Trypanosoma cruzi TCDM_08701 – propanoyl-CoA C-acyltransferase

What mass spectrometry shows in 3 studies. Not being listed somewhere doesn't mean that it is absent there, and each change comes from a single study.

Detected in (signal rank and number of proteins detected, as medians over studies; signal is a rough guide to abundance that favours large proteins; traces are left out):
cultured cells: #190 of 3200 (3 studies, 130 to 720)
cultured cells (Trypanosoma cruzi with Rattus norvegicus): #330 of 3100 (1 study)

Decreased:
Trypanosoma cruzi Sylvio X10 metacyclic trypomastigotes purified from culture vs Trypanosoma cruzi Sylvio X10 epimastigotes from axenic culture | metacyclic trypomastigotes vs epimastigotes | 1.4-fold (n=4)
Trypanosoma cruzi Sylvio X10 amastigotes purified from infected H9-C2 cardiomyocyte cultures vs Trypanosoma cruzi Sylvio X10 epimastigotes from axenic culture | amastigotes vs epimastigotes | 1.8-fold (n=4)
Trypanosoma cruzi Sylvio X10 cell culture-derived trypomastigotes from infected H9-C2 cardiomyocyte cultures vs Trypanosoma cruzi Sylvio X10 epimastigotes from axenic culture | cell-derived trypomastigotes vs epimastigotes | 1.8-fold (n=4)